BP0547 Cytokinin riboside 5'-monophosphate phosphoribohydrolase in Bordetella pertussis [Q7VS93]

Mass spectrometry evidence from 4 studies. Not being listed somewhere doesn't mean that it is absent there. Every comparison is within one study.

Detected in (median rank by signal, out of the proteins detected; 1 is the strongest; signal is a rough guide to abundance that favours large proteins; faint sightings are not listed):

cultured cells; #550 of 1500 (3 studies, 460 to 720)

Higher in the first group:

JN1 rplN 5'-UTR mutant vs wild type [Bordetella pertussis Tohama I bacterial cells grown in Stainer-Scholte medium]: 1.6-fold (n=3)

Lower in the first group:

hfq deletion vs wild type, both in iron-replete medium [Bordetella pertussis Tohama I cultured in Steiner-Scholte medium]: quantified only in WT iron-replete (n=4)
hfq deletion vs wild type, both in iron-depleted medium [Bordetella pertussis Tohama I cultured in Steiner-Scholte medium]: quantified only in WT iron-depleted (n=4)